== Peroxiredoxin-4 (Prdx4) in Rattus norvegicus [Q9Z0V5] ==

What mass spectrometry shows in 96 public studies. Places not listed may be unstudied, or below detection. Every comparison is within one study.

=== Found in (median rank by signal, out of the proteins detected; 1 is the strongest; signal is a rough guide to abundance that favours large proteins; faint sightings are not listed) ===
- NR8383 cells — no. 32 of 3700 (2 studies, 23 to 41)
- cerebellar white matter — no. 67 of 4900 (1 study)
- primary hepatocytes — no. 46 of 2200 (1 study)
- NR8383 macrophages — no. 37 of 1300 (1 study)
- spleen — no. 68 of 2600 (1 study)
- cerebellum molecular layer — no. 130 of 5100 (1 study)
- heart primordium — no. 160 of 7200 (1 study)
- astrocytes — no. 120 of 3700 (1 study)
- cerebral cortex — no. 130 of 3900 (1 study)
- spermatids — no. 180 of 4200 (1 study)
- kidney — no. 200 of 5100 (5 studies, 72 to 2800)
- Sertoli cells — no. 180 of 4400 (1 study)
- spermatocytes — no. 200 of 4300 (1 study)
- submandibular gland — no. 210 of 4700 (1 study)
- dorsal striatum — no. 27 of 66 (1 study)
- tibialis anterior muscle — no. 92 of 640 (1 study)
- cardiac fibroblasts — no. 210 of 2800 (1 study)
- tendon — no. 61 of 220 (1 study)
- atrial cardiomyocytes — no. 280 of 4400 (1 study)
- cochlea — no. 200 of 2000 (1 study)
- hypothalamus — no. 39 of 77 (1 study)
- cultured neuronal cells — no. 360 of 6300 (1 study)
- liver — no. 260 of 3300 (12 studies, middle half 82 to 530)
- testis — no. 260 of 3000 (4 studies, 9 to 680)
- prefrontal cortex — no. 38 of 64 (1 study)
- periodontal ligament — no. 120 of 600 (1 study)
- INS-1 832/13 cells — no. 280 of 3200 (1 study)
- muscle — no. 200 of 1400 (1 study)
- primitive heart tube — no. 490 of 7100 (1 study)
- INS-1 cells — no. 470 of 5000 (1 study)
- prostate — no. 410 of 3900 (1 study)
- colon — no. 290 of 1800 (1 study)
- C6 cells — no. 220 of 1100 (2 studies, 35 to 410)
- RCS cells — no. 420 of 3400 (1 study)
- ovary — no. 380 of 2400 (1 study)
- medial amygdala — no. 550 of 4500 (1 study)
- oligodendrocyte precursor cells — no. 500 of 3400 (1 study)
- R28 cells — no. 570 of 4200 (1 study)
- bone marrow mesenchymal stromal cells — no. 780 of 7300 (1 study)
- brain — no. 540 of 3300 (6 studies, 220 to 1100)
- nucleus accumbens — no. 700 of 4600 (3 studies, 41 to 2400)
- cortical neurons — no. 730 of 4700 (1 study)
- intestinal fluid — no. 240 of 480 (1 study)
- right atrium — no. 830 of 5700 (1 study)
- left atrium — no. 830 of 5600 (1 study)
- spinal cord — no. 850 of 5500 (4 studies, 87 to 2000)
- PC12 cells — no. 690 of 3600 (3 studies, 290 to 1400)
- heart — no. 780 of 4300 (6 studies, 250 to 2900)
- ependymal cells — no. 430 of 1100 (1 study)
- INS-1E cells — no. 1000 of 6300 (2 studies, 320 to 1700)
- lung — no. 950 of 5100 (3 studies, 110 to 1700)
- cardiomyocyte-neuron co-culture — no. 680 of 2500 (1 study)
- thymus — no. 870 of 3800 (1 study)
- left ventricle — no. 1000 of 5400 (1 study)
- hippocampus — no. 1000 of 4600 (8 studies, middle half 900 to 2100)
- blood — no. 570 of 1400 (1 study)
- skeletal muscle — no. 810 of 2600 (2 studies, 240 to 1400)
- right ventricle — no. 1200 of 5300 (1 study)
- cardiomyocytes — no. 950 of 3500 (4 studies, 270 to 1500)
- glomerulus — no. 1300 of 6200 (1 study)
- frontal cortex — no. 1700 of 5800 (2 studies, 510 to 3000)
- neocortex — no. 1500 of 3300 (1 study)
- kidney tubules — no. 2100 of 5900 (1 study)
- heart left ventricle — no. 1800 of 3300 (3 studies, 400 to 2100)
- neurointermediate lobe of pituitary — no. 3200 of 7400 (2 studies, 2800 to 3600)
- lateral septum — no. 2600 of 3800 (1 study)
- trigeminal ganglion — no. 2900 of 4800 (1 study)

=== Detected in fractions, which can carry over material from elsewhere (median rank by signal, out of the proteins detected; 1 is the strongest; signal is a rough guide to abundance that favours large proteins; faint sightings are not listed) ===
- INS-1E cells, cytoplasm — no. 75 of 6800 (1 study)
- primary hepatocytes, culture medium — no. 40 of 720 (1 study)
- liver, microsomes — no. 210 of 5400 (1 study)
- INS-1E cells, membranes — no. 410 of 9300 (1 study)
- neonatal ventricular myocytes, culture medium — no. 140 of 620 (1 study)
- cardiomyocytes, membranes and myofilaments — no. 230 of 1500 (1 study)
- PC12 cells, culture medium — no. 250 of 1600 (2 studies, 230 to 270)
- cultured neuronal cells, culture medium — no. 350 of 2900 (1 study)
- L6 myoblasts, membranes — no. 660 of 6200 (1 study)
- INS-1E cells, nucleus — no. 1300 of 9300 (1 study)

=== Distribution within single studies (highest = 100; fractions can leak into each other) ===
- liver 100, testis 52, spleen 19, lung 14, down to brain 6
- testis 100, skeletal muscle 29, lung 21, kidney 10
- fractions of INS-1E cells: cytoplasm 100, whole 21, membranes 15, nucleus 6

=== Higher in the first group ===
- Tbx18 transduction vs GFP transduction [neonatal rat ventricular myocytes in culture]: 1.6-fold (n=5)
- ATG5 knockout vs wild type [rat PC12 cells (total cell lysate)]: 1.8-fold (n=3)

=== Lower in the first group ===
- thapsigargin 200 nM (16 h) vs untreated [rat INS-1E insulinoma cells]: 2.8-fold (n=2)
- thapsigargin 200 nM (24 h) vs untreated [rat INS-1E insulinoma cells]: 3.4-fold (n=2)

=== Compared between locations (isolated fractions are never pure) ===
- brain vs liver [Rattus norvegicus]: 4.4-fold lower (n=3)
- cytoplasm vs total lysate [Rattus norvegicus INS-1E cells]: 3.5-fold higher (n=3)
- membrane fraction vs total lysate [Rattus norvegicus INS-1E cells]: 1.5-fold lower (n=3)
- nucleus vs total lysate [Rattus norvegicus INS-1E cells]: 3.5-fold lower (n=3)
- kidney vs liver [Rattus norvegicus]: 4.7-fold lower (n=3)
- tubules vs glomeruli, after ex vivo perifusion [Rattus norvegicus]: 2-fold lower (n=3)
- liver vs brain [Rattus norvegicus]: 16-fold higher (n=8, technical repeats)
- lung vs kidney [Rattus norvegicus]: 1.9-fold higher (n=4)
- skeletal muscle vs liver, both fresh frozen [Rattus norvegicus]: 7.1-fold lower (n=4)
- leg muscle vs kidney [Rattus norvegicus]: 3-fold higher (n=4)
- testis vs kidney [Rattus norvegicus]: 10-fold higher (n=4)